Title: Saccharomyces cerevisiae SET1 (Histone-lysine N-methyltransferase, H3 lysine-4 specific)

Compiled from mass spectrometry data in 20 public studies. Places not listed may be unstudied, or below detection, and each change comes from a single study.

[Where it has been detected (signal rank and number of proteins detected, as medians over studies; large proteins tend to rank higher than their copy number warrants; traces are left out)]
- cultured cells [#2100 of 3900 (13 studies, middle half 1700 to 2600)]

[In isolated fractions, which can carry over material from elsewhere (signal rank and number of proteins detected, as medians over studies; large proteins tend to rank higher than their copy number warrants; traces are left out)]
- cultured cells, chromatin [#980 of 4600 (1 study)]

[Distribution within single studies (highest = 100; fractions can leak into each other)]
- fractions of cultured cells: carbonate-washed membranes 100, crude membranes 75, whole 56, ER membranes, Rtn1 immunoisolation 41

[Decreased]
- nitrogen limitation (C/N 50) vs carbon limitation [Saccharomyces cerevisiae chemostat cultures at dilution rate 0.2 per hour]: 1.3× (n=2)

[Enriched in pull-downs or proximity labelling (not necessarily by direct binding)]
- Ama1-GFP pull-down vs Esp1-GFP pull-down [anti-GFP pull-downs from meiotic Saccharomyces cerevisiae SK1 cells arrested at metaphase I (Cdc20 depleted) 8 h in sporulation medium]: 4.6× (n=3)
- Ama1-GFP pull-down in spo13Δ cells vs Esp1-GFP pull-down [anti-GFP pull-downs from meiotic Saccharomyces cerevisiae SK1 cells arrested at metaphase I (Cdc20 depleted) 8 h in sporulation medium]: 9.7× (n=3)

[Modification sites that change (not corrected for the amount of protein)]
- S511 phosphorylation (P38827): nitrogen starvation vs exponential growth, wild type [Saccharomyces cerevisiae wild-type cells grown in synthetic dextrose complete medium]: 3.2× lower (n=6)
- S655 phosphorylation (P38827): nitrogen starvation vs exponential growth, wild type [Saccharomyces cerevisiae wild-type cells grown in synthetic dextrose complete medium]: 1.8× higher (n=6)
- S655 and/or T659 phosphorylation (P38827): starvation vs exponential growth [Saccharomyces cerevisiae BY4741 cells]: 1.6× higher (n=2)
- T653 phosphorylation (P38827): nitrogen starvation vs exponential growth, wild type [Saccharomyces cerevisiae wild-type cells grown in synthetic dextrose complete medium]: 1.9× higher (n=6)
- T659 phosphorylation (P38827): rapamycin for 1 h vs untreated, in npr1 deletion cells [Saccharomyces cerevisiae cells grown in synthetic dextrose complete medium]: 2.1× higher (n=3)
- T659 phosphorylation (P38827): nitrogen starvation vs exponential growth, wild type [Saccharomyces cerevisiae wild-type cells grown in synthetic dextrose complete medium]: 2.1× higher (n=6)
- T875 phosphorylation (P38827): rapamycin for 1 h vs untreated, in npr1 deletion cells [Saccharomyces cerevisiae cells grown in synthetic dextrose complete medium]: 1.6× higher (n=3)
- T875 phosphorylation (P38827): 8 days of starvation vs exponential growth, both untreated [Saccharomyces cerevisiae cells grown in SD medium]: quantified only in day 8 untreated (n=3)